**TurboID proximity labelling around ATP synthase subunit ATP5F1A in mitochondria of human cultured cells**

ATP5F1A is the alpha subunit of the catalytic F1 head of mitochondrial ATP synthase (complex V), which makes ATP using the proton gradient across the inner membrane. Human cultured cells expressed ATP5F1A fused to the TurboID biotin ligase, with an empty expression vector and DMSO vehicle. Mitochondria were isolated, and biotinylated proteins were captured on streptavidin and compared with cells expressing TurboID targeted to the mitochondrial matrix by a targeting sequence alone.

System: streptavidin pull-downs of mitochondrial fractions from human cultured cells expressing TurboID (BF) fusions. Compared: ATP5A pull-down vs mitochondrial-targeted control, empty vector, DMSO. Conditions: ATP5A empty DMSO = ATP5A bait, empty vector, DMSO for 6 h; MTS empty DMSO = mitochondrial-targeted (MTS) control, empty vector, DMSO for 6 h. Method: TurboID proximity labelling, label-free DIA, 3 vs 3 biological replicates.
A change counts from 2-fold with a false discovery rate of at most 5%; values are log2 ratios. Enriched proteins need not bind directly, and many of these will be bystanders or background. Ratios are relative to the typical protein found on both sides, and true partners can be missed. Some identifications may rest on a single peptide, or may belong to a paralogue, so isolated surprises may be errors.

Of 3114 proteins compared, 183 were enriched.

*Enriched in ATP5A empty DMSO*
gene	name	log2_ratio	replicates_agreeing
NUDC	Nuclear migration protein nudC	+3.2	3/3
ATP5PD	ATP synthase peripheral stalk subunit d, mitochondrial	+3.1	3/3
TMEM70	Transmembrane protein 70, mitochondrial	+2.9	3/3
ATPAF2	ATP synthase mitochondrial F1 complex assembly factor 2	+2.9	3/3
ATP5PB	ATP synthase peripheral stalk subunit b, mitochondrial	+2.9	3/3
SUGT1	Protein SGT1 homolog	+2.8	3/3
PIH1D1	PIH1 domain-containing protein 1	+2.7	3/3
FAM210A	Protein FAM210A	+2.7	3/3
TTC1	Tetratricopeptide repeat protein 1	+2.6	3/3
ATP5MG	ATP synthase F(0) complex subunit g, mitochondrial	+2.6	3/3
SURF1	Surfeit locus protein 1	+2.5	3/3
DYNLT1	Dynein light chain Tctex-type 1	+2.5	3/3
SDR39U1	Epimerase family protein SDR39U1	+2.4	3/3
RPAP3	RNA polymerase II-associated protein 3	+2.4	3/3
GHITM	Growth hormone-inducible transmembrane protein	+2.3	3/3
ENO1	Alpha-enolase	+2.2	3/3
FAM162A	Protein FAM162A	+2.2	3/3
ATP5F1A	ATP synthase F(1) complex subunit alpha, mitochondrial	+2.2	3/3
COX11	Cytochrome c oxidase assembly protein COX11, mitochondrial	+2.0	3/3
ABCB10	ATP-binding cassette sub-family B member 10, mitochondrial	+2.0	3/3
FECH	Ferrochelatase, mitochondrial	+1.9	3/3
CDC37	Hsp90 co-chaperone Cdc37	+1.9	3/3
COX18	Cytochrome c oxidase assembly protein COX18, mitochondrial	+1.9	3/3
COX7A2L	Cytochrome c oxidase subunit 7A2-like, mitochondrial	+1.9	3/3
ARL8A	ADP-ribosylation factor-like protein 8A	+1.9	2/2
RAB7A	Ras-related protein Rab-7a	+1.9	3/3
CPT2	Carnitine O-palmitoyltransferase 2, mitochondrial	+1.9	3/3
PFN1	Profilin-1	+1.8	3/3
FKBP4	Peptidyl-prolyl cis-trans isomerase FKBP4	+1.8	3/3
COA3	Cytochrome c oxidase assembly factor 3 homolog, mitochondrial	+1.8	3/3
TTC4	Tetratricopeptide repeat protein 4	+1.8	3/3
NNT	NAD(P) transhydrogenase, mitochondrial	+1.8	3/3
TMEM160	Transmembrane protein 160	+1.8	3/3
CACYBP	Calcyclin-binding protein	+1.8	3/3
SLC25A19	Mitochondrial thiamine pyrophosphate carrier	+1.8	3/3
SCO1	Protein SCO1 homolog, mitochondrial	+1.7	3/3
PHB1	Prohibitin 1	+1.7	3/3
PHB2	Prohibitin-2	+1.7	3/3
ATPSCKMT	ATP synthase subunit C lysine N-methyltransferase	+1.7	3/3
SLC25A4	ADP/ATP translocase 1	+1.7	3/3
TIMM21	Mitochondrial import inner membrane translocase subunit Tim21	+1.7	3/3
CHORDC1	Cysteine and histidine-rich domain-containing protein 1	+1.7	3/3
ACTBL2	Beta-actin-like protein 2	+1.7	3/3
ASNS	Asparagine synthetase [glutamine-hydrolyzing]	+1.6	3/3
ANXA2	Annexin A2	+1.6	3/3
COX6C	Cytochrome c oxidase subunit 6C	+1.6	3/3
LETM1	Mitochondrial proton/calcium exchanger protein	+1.6	3/3
PGS1	CDP-diacylglycerol--glycerol-3-phosphate 3-phosphatidyltransferase, mitochondrial	+1.6	3/3
GLIPR2	Golgi-associated plant pathogenesis-related protein 1	+1.6	3/3
SLC25A6	ADP/ATP translocase 3	+1.6	3/3
PSMD14	26S proteasome non-ATPase regulatory subunit 14	+1.5	3/3
MT-CO3	Cytochrome c oxidase subunit 3	+1.5	3/3
NDUFB3	NADH dehydrogenase [ubiquinone] 1 beta subcomplex subunit 3	+1.5	3/3
NAA50	N-alpha-acetyltransferase 50	+1.5	3/3
RDH11	Retinol dehydrogenase 11	+1.5	3/3
ACTB/ACTG1	Actin, cytoplasmic 1	+1.5	3/3
TMEM65	Transmembrane protein 65	+1.5	3/3
FANCG	Fanconi anemia group G protein	+1.4	2/2
OXA1L	Mitochondrial inner membrane protein OXA1L	+1.4	3/3
PNPLA6	Patatin-like phospholipase domain-containing protein 6	+1.4	3/3
C3orf33	Protein C3orf33	+1.4	3/3
RAB11A/RAB11B	Ras-related protein Rab-11A	+1.4	3/3
TMEM186	Transmembrane protein 186	+1.4	3/3
RAB8A	Ras-related protein Rab-8A	+1.4	3/3
MTX1	Metaxin-1	+1.4	3/3
ATP5F1E/ATP5F1EP2	ATP synthase F(1) complex subunit epsilon, mitochondrial	+1.4	3/3
WDR59	GATOR2 complex protein WDR59	+1.4	3/3
NDUFB6	NADH dehydrogenase [ubiquinone] 1 beta subcomplex subunit 6	+1.4	3/3
PGAP4	GPI-N-acetylgalactosamine transferase PGAP4	+1.4	2/2
RAB9A	Ras-related protein Rab-9A	+1.4	3/3
UQCRC2	Cytochrome b-c1 complex subunit 2, mitochondrial	+1.4	3/3
SPCS3	Signal peptidase complex subunit 3	+1.4	3/3
RAP1B/RAP1A	Ras-related protein Rap-1b	+1.4	3/3
MSMO1	Methylsterol monooxygenase 1	+1.4	3/3
PRDX6	Peroxiredoxin-6	+1.4	3/3
EIF1AY/EIF1AX	Eukaryotic translation initiation factor 1A, Y-chromosomal	+1.3	3/3
STMN2	Stathmin-2	+1.3	3/3
SQOR	Sulfide:quinone oxidoreductase, mitochondrial	+1.3	3/3
NDUFB11	NADH dehydrogenase [ubiquinone] 1 beta subcomplex subunit 11, mitochondrial	+1.3	3/3
PDSS1	All trans-polyprenyl-diphosphate synthase PDSS1	+1.3	3/3
APRT	Adenine phosphoribosyltransferase	+1.3	3/3
CLPX	ATP-dependent clpX-like chaperone, mitochondrial	+1.3	3/3
PURA	Transcriptional activator protein Pur-alpha	+1.3	3/3
LDHB	L-lactate dehydrogenase B chain	+1.3	3/3
BLVRA	Biliverdin reductase A	+1.3	3/3
RAB1B	Ras-related protein Rab-1B	+1.3	3/3
SIRT2	NAD-dependent protein deacetylase sirtuin-2	+1.3	3/3
ACSF2	Medium-chain acyl-CoA ligase ACSF2, mitochondrial	+1.3	3/3
TMEM165	Putative divalent cation/proton antiporter TMEM165	+1.3	3/3
RPL7L1	Ribosomal protein uL30-like	+1.2	3/3
CCT8	T-complex protein 1 subunit theta	+1.2	3/3
SBDS	Ribosome maturation protein SBDS	+1.2	2/2
DCAKD	Dephospho-CoA kinase domain-containing protein	+1.2	3/3
CNDP2	Cytosolic non-specific dipeptidase	+1.2	3/3
VPS50	Syndetin	+1.2	2/2
LRRC41	Leucine-rich repeat-containing protein 41	+1.2	3/3
SALL2	Sal-like protein 2	+1.2	3/3
FLOT1	Flotillin-1	+1.2	3/3
GCLM	Glutamate--cysteine ligase regulatory subunit	+1.2	3/3
DMAC2L	ATP synthase subunit s, mitochondrial	+1.2	3/3
TWF1	Twinfilin-1	+1.2	3/3
CEP97	Centrosomal protein of 97 kDa	+1.2	3/3
HELZ	Probable helicase with zinc finger domain	+1.2	3/3
SDHD	Succinate dehydrogenase [ubiquinone] cytochrome b small subunit, mitochondrial	+1.2	3/3
LDHA	L-lactate dehydrogenase A chain	+1.2	3/3
PTPRF	Receptor-type tyrosine-protein phosphatase F	+1.2	3/3
NDUFB5	NADH dehydrogenase [ubiquinone] 1 beta subcomplex subunit 5, mitochondrial	+1.2	3/3
PIK3C2A	Phosphatidylinositol 4-phosphate 3-kinase C2 domain-containing subunit alpha	+1.2	3/3
ACOT7	Cytosolic acyl coenzyme A thioester hydrolase	+1.2	3/3
FMC1	Protein FMC1 homolog	+1.2	3/3
KIFBP	KIF-binding protein	+1.2	3/3
TIMM23	Mitochondrial import inner membrane translocase subunit Tim23	+1.2	3/3
PKM	Pyruvate kinase PKM	+1.2	3/3
UTP25	U3 small nucleolar RNA-associated protein 25 homolog	+1.2	3/3
UQCRB	Cytochrome b-c1 complex subunit 7	+1.1	3/3
HMGCL	Hydroxymethylglutaryl-CoA lyase, mitochondrial	+1.1	3/3
UBXN1	UBX domain-containing protein 1	+1.1	2/2
ATAD3A	ATPase family AAA domain-containing protein 3A	+1.1	3/3
ADRM1	Proteasomal ubiquitin receptor ADRM1	+1.1	3/3
TUBA4A	Tubulin alpha-4A chain	+1.1	3/3
TMEM223	Transmembrane protein 223	+1.1	3/3
MRI1	Methylthioribose-1-phosphate isomerase	+1.1	3/3
TRA2A	Transformer-2 protein homolog alpha	+1.1	3/3
TMED10	Transmembrane emp24 domain-containing protein 10	+1.1	3/3
RAB10	Ras-related protein Rab-10	+1.1	3/3
NSDHL	Sterol-4-alpha-carboxylate 3-dehydrogenase, decarboxylating	+1.1	3/3
LARS1	Leucine--tRNA ligase, cytoplasmic	+1.1	3/3
SCAMP3	Secretory carrier-associated membrane protein 3	+1.1	3/3
POTEE	POTE ankyrin domain family member E	+1.1	3/3
ZYX	Zyxin	+1.1	3/3
MTFP1	Mitochondrial fission process protein 1	+1.1	3/3
ADSL	Adenylosuccinate lyase	+1.1	3/3
TMEM126A	Transmembrane protein 126A	+1.1	3/3
MCM2	DNA replication licensing factor MCM2	+1.1	3/3
SLC25A40	Mitochondrial glutathione transporter SLC25A40	+1.1	3/3
SLC25A1	Tricarboxylate transport protein, mitochondrial	+1.1	3/3
MYO1C	Unconventional myosin-Ic	+1.1	3/3
MTHFD1	C-1-tetrahydrofolate synthase, cytoplasmic	+1.1	3/3
NAMPT	Nicotinamide phosphoribosyltransferase	+1.1	3/3
HMGN2	Non-histone chromosomal protein HMG-17	+1.1	3/3
TMEM11	Transmembrane protein 11, mitochondrial	+1.1	3/3
PDIA4	Protein disulfide-isomerase A4	+1.1	3/3
STIP1	Stress-induced-phosphoprotein 1	+1.1	3/3
VPS35	Vacuolar protein sorting-associated protein 35	+1.1	3/3
GTPBP8	GTP-binding protein 8	+1.0	3/3
NEU1	Sialidase-1	+1.0	2/2
PGD	6-phosphogluconate dehydrogenase, decarboxylating	+1.0	3/3
TIMM50	Mitochondrial import inner membrane translocase subunit TIM50	+1.0	3/3
FBRS	Probable fibrosin-1	+1.0	3/3
MCMBP	Mini-chromosome maintenance complex-binding protein	+1.0	3/3
NR2F6	Nuclear receptor subfamily 2 group F member 6	+1.0	2/2
BAG2	BAG family molecular chaperone regulator 2	+1.0	3/3
MT-CO2	Cytochrome c oxidase subunit 2	+1.0	3/3
C8orf82	UPF0598 protein C8orf82	+1.0	3/3
EIF2B1	Translation initiation factor eIF2B subunit alpha	+1.0	3/3
GPR180	Integral membrane protein GPR180	+1.0	3/3
CSNK2A2	Casein kinase II subunit alpha'	+1.0	3/3
HYOU1	Hypoxia up-regulated protein 1	+1.0	3/3
SMAP1	Stromal membrane-associated protein 1	+1.0	2/2
SLC18B1	MFS-type transporter SLC18B1	+1.0	2/2
GSPT1	Eukaryotic peptide chain release factor GTP-binding subunit ERF3A	+1.0	3/3
CYB5R1	NADH-cytochrome b5 reductase 1	+1.0	3/3
SFXN1	Sideroflexin-1	+1.0	3/3
PNKD	Probable thioesterase PNKD	+1.0	3/3

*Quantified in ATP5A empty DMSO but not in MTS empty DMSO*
gene_name	name	replicates_detected
FBLL1	RNA 2'-O-methyltransferase FBLL1	3/3
NUDCD2	NudC domain-containing protein 2	3/3
DERL1	Derlin-1	3/3
TTC9C	Tetratricopeptide repeat protein 9C	3/3
MT-CO1	Cytochrome c oxidase subunit 1	3/3
NUDCD3	NudC domain-containing protein 3	3/3
AIP	AH receptor-interacting protein	3/3
EIF2B3	Translation initiation factor eIF2B subunit gamma	3/3
MCUR1	Mitochondrial calcium uniporter regulator 1	3/3
ST13	Hsc70-interacting protein	3/3
FMR1	Fragile X messenger ribonucleoprotein 1	3/3
TSPO	Translocator protein	3/3
SNRPE	Small nuclear ribonucleoprotein E	3/3
KIF13B	Kinesin-like protein KIF13B	3/3
CYC1	Cytochrome c1, heme protein, mitochondrial	3/3
AGPAT1	1-acyl-sn-glycerol-3-phosphate acyltransferase alpha	3/3
EI24	Etoposide-induced protein 2.4 homolog	3/3
TYMS	Thymidylate synthase	3/3
MAK16	Protein MAK16 homolog	3/3

ATP synthase peripheral-stalk and membrane subunits (ATP5PB, ATP5PD, ATP5MG) are enriched, as are the complex V assembly factors TMEM70 and ATPAF2. Cytosolic chaperones such as PIH1D1, RPAP3, SUGT1, CDC37 and NUDC probably label the fusion protein while it is being made, before it enters mitochondria. The endogenous alpha subunit is very abundant, so the fold change for the bait itself is modest.